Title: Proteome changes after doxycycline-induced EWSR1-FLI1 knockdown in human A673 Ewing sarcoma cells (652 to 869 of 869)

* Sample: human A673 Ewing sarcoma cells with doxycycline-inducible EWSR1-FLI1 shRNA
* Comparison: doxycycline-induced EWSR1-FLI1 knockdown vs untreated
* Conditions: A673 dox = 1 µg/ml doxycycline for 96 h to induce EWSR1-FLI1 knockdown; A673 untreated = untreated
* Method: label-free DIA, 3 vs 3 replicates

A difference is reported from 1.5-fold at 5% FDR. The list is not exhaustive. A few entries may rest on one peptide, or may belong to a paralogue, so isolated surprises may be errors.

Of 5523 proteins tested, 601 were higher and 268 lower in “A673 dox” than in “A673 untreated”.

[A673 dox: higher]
gene	accession	name	fold	q
MDK	P21741	Midkine	1.7x	0.002
CZIB	Q9NWV4	CXXC motif containing zinc binding protein	1.7x	0.001
TMED7	Q9Y3B3	Transmembrane emp24 domain-containing protein 7	1.7x	0.0007
CADM4	Q8NFZ8	Cell adhesion molecule 4	1.7x	0.001
NRCAM	Q92823	Neuronal cell adhesion molecule	1.7x	0.0002
RTL8C	A6ZKI3	Retrotransposon Gag-like protein 8C	1.7x	0.02
TMEM123	Q8N131	Porimin	1.7x	0.002
MYH6	P13533	Myosin-6	1.7x	0.01
GNB2	P62879	Guanine nucleotide-binding protein G(I)/G(S)/G(T) subunit beta-2	1.7x	0.004
PBXIP1	Q96AQ6	Pre-B-cell leukemia transcription factor-interacting protein 1	1.7x	0.0003
CNBP	P62633	CCHC-type zinc finger nucleic acid binding protein	1.7x	0.004
RABEP2	Q9H5N1	Rab GTPase-binding effector protein 2	1.7x	0.001
NIPBL	Q6KC79	Nipped-B-like protein	1.7x	0.0009
MYH9	P35579	Myosin-9	1.7x	0.0002
TMOD3	Q9NYL9	Tropomodulin-3	1.7x	0.0004
RFTN1	Q14699	Raftlin	1.7x	0.001
LAMC1	P11047	Laminin subunit gamma-1	1.7x	0.003
PDGFRB	P09619	Platelet-derived growth factor receptor beta	1.7x	0.005
SSR4	P51571	Translocon-associated protein subunit delta	1.7x	0.0001
PDIA5	Q14554	Protein disulfide-isomerase A5	1.7x	0.03
MYO6	Q9UM54	Unconventional myosin-VI	1.7x	0.001
PXN	P49023	Paxillin	1.7x	0.001
TNC	P24821	Tenascin	1.7x	0.02
LIMA1	Q9UHB6	LIM domain and actin-binding protein 1	1.7x	0.002
SERPINB2	P05120	Plasminogen activator inhibitor 2	1.7x	0.04
PDIA6	Q15084	Protein disulfide-isomerase A6	1.7x	5e-05
ATG9A	Q7Z3C6	Autophagy-related protein 9A	1.7x	0.0005
LOXL2	Q9Y4K0	Lysyl oxidase homolog 2	1.7x	0.005
ARPC1B	O15143	Actin-related protein 2/3 complex subunit 1B	1.7x	0.0002
BCAR1	P56945	Breast cancer anti-estrogen resistance protein 1	1.7x	0.006
EPDR1	Q9UM22	Mammalian ependymin-related protein 1	1.7x	0.002
PARVA	Q9NVD7	Alpha-parvin	1.7x	0.0002
BABAM2	Q9NXR7	BRISC and BRCA1-A complex member 2	1.7x	0.009
AJUBA	Q96IF1	LIM domain-containing protein ajuba	1.7x	0.007
CNN3	Q15417	Calponin-3	1.7x	0.0003
ARHGEF40	Q8TER5	Rho guanine nucleotide exchange factor 40	1.7x	0.002
MYL6B	P14649	Myosin light chain 6B	1.7x	0.004
ADGRE5	P48960	Adhesion G protein-coupled receptor E5	1.7x	0.001
ASCC1	Q8N9N2	Activating signal cointegrator 1 complex subunit 1	1.7x	0.01
ITGAV	P06756	Integrin alpha-V	1.7x	0.002
RNF170	Q96K19	E3 ubiquitin-protein ligase RNF170	1.7x	0.03
TRAM2	Q15035	Translocating chain-associated membrane protein 2	1.7x	0.002
INTS9	Q9NV88	Integrator complex subunit 9	1.7x	0.003
SORBS3	O60504	Vinexin	1.7x	0.004
SPARC	P09486	SPARC	1.7x	0.0005
ALDH2	P05091	Aldehyde dehydrogenase, mitochondrial	1.7x	0.0003
SH3GLB2	Q9NR46	Endophilin-B2	1.7x	0.002
MYCBP	Q99417	c-Myc-binding protein	1.7x	0.05
DMD	P11532	Dystrophin	1.7x	0.0001
GNAI2	P04899	Guanine nucleotide-binding protein G(i) subunit alpha-2	1.7x	0.0003
ZNF444	Q8N0Y2	Zinc finger protein 444	1.7x	0.01
CAPN2	P17655	Calpain-2 catalytic subunit	1.7x	0.0002
NSD3	Q9BZ95	Histone-lysine N-methyltransferase NSD3	1.7x	0.006
LSM3	P62310	U6 snRNA-associated Sm-like protein LSm3	1.6x	0.03
REXO2	Q9Y3B8	Oligoribonuclease, mitochondrial	1.6x	0.0008
THADA	Q6YHU6	tRNA (32-2'-O)-methyltransferase regulator THADA	1.6x	0.002
SDC2	P34741	Syndecan-2	1.6x	0.002
MMP14	P50281	Matrix metalloproteinase-14	1.6x	0.0005
GUK1	Q16774	Guanylate kinase	1.6x	0.04
LAMP1	P11279	Lysosome-associated membrane glycoprotein 1	1.6x	0.0001
FNDC3B	Q53EP0	Fibronectin type III domain-containing protein 3B	1.6x	0.03
DLGAP4	Q9Y2H0	Disks large-associated protein 4	1.6x	0.03
CNPY4	Q8N129	Protein canopy homolog 4	1.6x	0.004
CTSD	P07339	Cathepsin D	1.6x	0.0001
PYGB	P11216	Glycogen phosphorylase, brain form	1.6x	0.0001
CREB1	P16220	Cyclic AMP-responsive element-binding protein 1	1.6x	0.005
TMEM132A	Q24JP5	Transmembrane protein 132A	1.6x	0.004
LMO7	Q8WWI1	LIM domain only protein 7	1.6x	0.002
ERP29	P30040	Endoplasmic reticulum resident protein 29	1.6x	0.001
NUMBL	Q9Y6R0	Numb-like protein	1.6x	0.002
SRSF9	Q13242	Serine/arginine-rich splicing factor 9	1.6x	0.004
BDH2	Q9BUT1	Dehydrogenase/reductase SDR family member 6	1.6x	0.0005
SNRPC	P09234	U1 small nuclear ribonucleoprotein C	1.6x	0.002
PCYOX1	Q9UHG3	Prenylcysteine oxidase 1	1.6x	0.0001
UCHL1	P09936	Ubiquitin carboxyl-terminal hydrolase isozyme L1	1.6x	0.001
CAMLG	P49069	Guided entry of tail-anchored proteins factor CAMLG	1.6x	0.01
CCS	O14618	Copper chaperone for superoxide dismutase	1.6x	0.04
PYCR1	P32322	Pyrroline-5-carboxylate reductase 1, mitochondrial	1.6x	0.0003
FSCN1	Q16658	Fascin	1.6x	0.0002
UBQLN2	Q9UHD9	Ubiquilin-2	1.6x	0.002
DBN1	Q16643	Drebrin	1.6x	0.001
HSD17B2	P37059	17-beta-hydroxysteroid dehydrogenase type 2	1.6x	0.0005
CFL1	P23528	Cofilin-1	1.6x	0.001
CCDC88C	Q9P219	Protein Daple	1.6x	0.002
TMEM106B	Q9NUM4	Transmembrane protein 106B	1.6x	0.01
GPC1	P35052	Glypican-1	1.6x	0.002
CASK	O14936	Peripheral plasma membrane protein CASK	1.6x	0.001
RAD23B	P54727	UV excision repair protein RAD23 homolog B	1.6x	0.001
NCS1	P62166	Neuronal calcium sensor 1	1.6x	0.002
PEG10	Q86TG7	Retrotransposon-derived protein PEG10	1.6x	0.002
UTS2	O95399	Urotensin-2	1.6x	0.007
DNAH8	Q96JB1	Dynein axonemal heavy chain 8	1.6x	0.0008
POLR3B	Q9NW08	DNA-directed RNA polymerase III subunit RPC2	1.6x	0.006
GALNS	P34059	N-acetylgalactosamine-6-sulfatase	1.6x	0.001
APLP2	Q06481	Amyloid beta precursor like protein 2	1.6x	0.001
CTSA	P10619	Lysosomal protective protein	1.6x	0.0006
SEC31A	O94979	Protein transport protein Sec31A	1.6x	9e-05
VPS18	Q9P253	Vacuolar protein sorting-associated protein 18 homolog	1.6x	0.0005
TMEM263	Q8WUH6	Transmembrane protein 263	1.6x	0.01
SH3BGRL2	Q9UJC5	SH3 domain-binding glutamic acid-rich-like protein 2	1.6x	0.002
YAP1	P46937	Transcriptional coactivator YAP1	1.6x	0.03
SNAP23	O00161	Synaptosomal-associated protein 23	1.6x	0.02
SERPINB6	P35237	Serpin B6	1.6x	0.0005
PCMT1	P22061	Protein-L-isoaspartate(D-aspartate) O-methyltransferase	1.6x	0.0007
SEC23A	Q15436	Protein transport protein Sec23A	1.6x	0.0003
HM13	Q8TCT9	Signal peptide peptidase	1.6x	0.0003
CLTA	P09496	Clathrin light chain A	1.6x	0.002
AKR1B1	P15121	Aldo-keto reductase family 1 member B1	1.6x	0.0002
PRDX4	Q13162	Peroxiredoxin-4	1.6x	0.0002
PPP1R14B	Q96C90	Protein phosphatase 1 regulatory subunit 14B	1.6x	0.003
LPGAT1	Q92604	Acyl-CoA:lysophosphatidylglycerol acyltransferase 1	1.6x	0.01
NEK7	Q8TDX7	Serine/threonine-protein kinase Nek7	1.6x	0.0005
MPDZ	O75970	Multiple PDZ domain protein	1.6x	0.001
ZFPL1	O95159	Zinc finger protein-like 1	1.6x	0.0004
TMED1	Q13445	Transmembrane emp24 domain-containing protein 1	1.6x	0.006
INAFM2	P0DMQ5	Putative transmembrane protein INAFM2	1.6x	0.004
SEC61B	P60468	Protein transport protein Sec61 subunit beta	1.6x	0.004
MIF4GD	A9UHW6	MIF4G domain-containing protein	1.6x	0.01
LIMD2	Q9BT23	LIM domain-containing protein 2	1.6x	0.003
CAPZA2	P47755	F-actin-capping protein subunit alpha-2	1.6x	0.0004
CAPNS1	P04632	Calpain small subunit 1	1.6x	0.0002
NPTN	Q9Y639	Neuroplastin	1.6x	0.0008
TMEM43	Q9BTV4	Transmembrane protein 43	1.6x	0.0003
KDM3B	Q7LBC6	Lysine-specific demethylase 3B	1.6x	0.002
BACC1	Q8IXM2	BPTF-associated chromatin complex component 1	1.6x	0.005
ARFGEF2	Q9Y6D5	Brefeldin A-inhibited guanine nucleotide-exchange protein 2	1.6x	0.0002
ERH	P84090	Enhancer of rudimentary homolog	1.6x	0.002
MAP7D1	Q3KQU3	MAP7 domain-containing protein 1	1.6x	0.003
CD151	P48509	CD151 antigen	1.6x	0.002
LAMP2	P13473	Lysosome-associated membrane glycoprotein 2	1.6x	0.01
L3HYPDH	Q96EM0	Trans-3-hydroxy-L-proline dehydratase	1.6x	0.001
RBM27	Q9P2N5	RNA-binding protein 27	1.6x	0.001
SLC39A7	Q92504	Zinc transporter SLC39A7	1.6x	0.001
RRAS2	P62070	Ras-related protein R-Ras2	1.6x	0.0009
ACYP1	P07311	Acylphosphatase-1	1.6x	0.03
SETD7	Q8WTS6	Histone-lysine N-methyltransferase SETD7	1.6x	0.002
MEX3A	A1L020	RNA-binding protein MEX3A	1.6x	0.002
EEF1B2	P24534	Elongation factor 1-beta	1.6x	0.003
PTMS	P20962	Parathymosin	1.6x	0.001
EPHX1	P07099	Epoxide hydrolase 1	1.6x	0.0003
KHSRP	Q92945	Far upstream element-binding protein 2	1.6x	0.0005
GLS	O94925	Glutaminase kidney isoform, mitochondrial	1.6x	0.0006
CRTAP	O75718	Cartilage-associated protein	1.6x	0.001
RAB23	Q9ULC3	Ras-related protein Rab-23	1.6x	0.0005
FBN2	P35556	Fibrillin-2	1.6x	0.001
KHDRBS3	O75525	KH domain-containing, RNA-binding, signal transduction-associated protein 3	1.6x	0.01
WDR1	O75083	WD repeat-containing protein 1	1.6x	0.0002
KIF16B	Q96L93	Kinesin-like protein KIF16B	1.6x	0.003
ATG2B	Q96BY7	Autophagy-related protein 2 homolog B	1.6x	0.005
HNRNPH3	P31942	Heterogeneous nuclear ribonucleoprotein H3	1.6x	0.0007
PXDN	Q92626	Peroxidasin homolog	1.6x	0.003
SLC2A1	P11166	Solute carrier family 2, facilitated glucose transporter member 1	1.6x	0.008
SCYL2	Q6P3W7	SCY1-like protein 2	1.6x	0.0006
STARD7	Q9NQZ5	StAR-related lipid transfer protein 7, mitochondrial	1.6x	0.001
SLC6A6	P31641	Sodium- and chloride-dependent taurine transporter	1.6x	0.003
PIK3CD	O00329	Phosphatidylinositol 4,5-bisphosphate 3-kinase catalytic subunit delta isoform	1.6x	0.006
CEP350	Q5VT06	Centrosome-associated protein 350	1.6x	0.01
GORASP2	Q9H8Y8	Golgi reassembly-stacking protein 2	1.6x	0.0005
WBP2	Q969T9	WW domain-binding protein 2	1.6x	0.007
ANXA6	P08133	Annexin A6	1.6x	0.0004
NHERF2	Q15599	Na(+)/H(+) exchange regulatory cofactor NHE-RF2	1.6x	0.0005
CACNA2D1	P54289	Voltage-dependent calcium channel subunit alpha-2/delta-1	1.6x	0.001
TM7SF2	O76062	Delta(14)-sterol reductase TM7SF2	1.6x	0.04
MXRA7	P84157	Matrix-remodeling-associated protein 7	1.5x	0.01
SP100	P23497	Nuclear autoantigen Sp-100	1.5x	0.005
YIPF6	Q96EC8	Protein YIPF6	1.5x	0.004
TUBB2B	Q9BVA1	Tubulin beta-2B chain	1.5x	0.001
DNAJC3	Q13217	DnaJ homolog subfamily C member 3	1.5x	0.002
CAPN1	P07384	Calpain-1 catalytic subunit	1.5x	0.0006
SLC17A5	Q9NRA2	Sialin	1.5x	0.01
RTN4	Q9NQC3	Reticulon-4	1.5x	0.001
FKBP2	P26885	Peptidyl-prolyl cis-trans isomerase FKBP2	1.5x	0.001
ITGA5	P08648	Integrin alpha-5	1.5x	0.0003
CNPY3	Q9BT09	Protein canopy homolog 3	1.5x	0.003
CPT1A	P50416	Carnitine O-palmitoyltransferase 1, liver isoform	1.5x	0.0002
CRK	P46108	Adapter molecule crk	1.5x	0.002
EPPK1	P58107	Epiplakin	1.5x	0.0002
DAZAP1	Q96EP5	DAZ-associated protein 1	1.5x	0.002
SCARB2	Q14108	Lysosome membrane protein 2	1.5x	0.0002
CD248	Q9HCU0	Endosialin	1.5x	0.0009
TWF2	Q6IBS0	Twinfilin-2	1.5x	0.0004
PIR	O00625	Pirin	1.5x	0.0007
SNX3	O60493	Sorting nexin-3	1.5x	0.004
ASAH1	Q13510	Acid ceramidase	1.5x	0.0005
SCP2	P22307	Sterol carrier protein 2	1.5x	0.02
SEC61A1	P61619	Protein transport protein Sec61 subunit alpha isoform 1	1.5x	0.0005
IGF2BP2	Q9Y6M1	Insulin-like growth factor 2 mRNA-binding protein 2	1.5x	0.0003
ERP44	Q9BS26	Endoplasmic reticulum resident protein 44	1.5x	0.0002
ARL6IP5	O75915	PRA1 family protein 3	1.5x	0.0005
PTPRJ	Q12913	Receptor-type tyrosine-protein phosphatase eta	1.5x	0.03
RBM4B	Q9BQ04	RNA-binding protein 4B	1.5x	0.01
FKBP1A	P62942	Peptidyl-prolyl cis-trans isomerase FKBP1A	1.5x	0.006
PLBD2	Q8NHP8	Putative phospholipase B-like 2	1.5x	0.0002
RPS6KB1	P23443	Ribosomal protein S6 kinase beta-1	1.5x	0.01
CALM1	P62158	Calmodulin	1.5x	0.02
PPM1F	P49593	Protein phosphatase 1F	1.5x	0.0005
PLA2G15	Q8NCC3	Lysosomal phospholipase A and acyltransferase	1.5x	0.02
LYN	P07948	Tyrosine-protein kinase Lyn	1.5x	0.003
C11orf68	Q9H3H3	UPF0696 protein C11orf68	1.5x	0.0006
PHF5A	Q7RTV0	PHD finger-like domain-containing protein 5A	1.5x	0.002
PRRC1	Q96M27	Protein PRRC1	1.5x	0.006
TBCE	Q15813	Tubulin-specific chaperone E	1.5x	0.01
ERLEC1	Q96DZ1	Endoplasmic reticulum lectin 1	1.5x	0.003
SNTB2	Q13425	Beta-2-syntrophin	1.5x	0.0005
ARHGEF10	O15013	Rho guanine nucleotide exchange factor 10	1.5x	0.002
SLC38A10	Q9HBR0	Solute carrier family 38 member 10	1.5x	0.002
MYDGF	Q969H8	Myeloid-derived growth factor	1.5x	0.005
DSN1	Q9H410	Kinetochore-associated protein DSN1 homolog	1.5x	0.02
GOLT1B	Q9Y3E0	Vesicle transport protein GOT1B	1.5x	0.01
BASP1	P80723	Brain acid soluble protein 1	1.5x	0.02
SYNGR1	O43759	Synaptogyrin-1	1.5x	0.007
RABEPK	Q7Z6M1	Rab9 effector protein with kelch motifs	1.5x	0.002
H1-0	P07305	Histone H1.0	1.5x	0.007
AKT1	P31749	RAC-alpha serine/threonine-protein kinase	1.5x	0.003
MAP2	P11137	Microtubule-associated protein 2	1.5x	0.03
FABP5	Q01469	Fatty acid-binding protein 5	1.5x	0.004
LNPEP	Q9UIQ6	Leucyl-cystinyl aminopeptidase	1.5x	0.01
MAP4	P27816	Microtubule-associated protein 4	1.5x	0.0002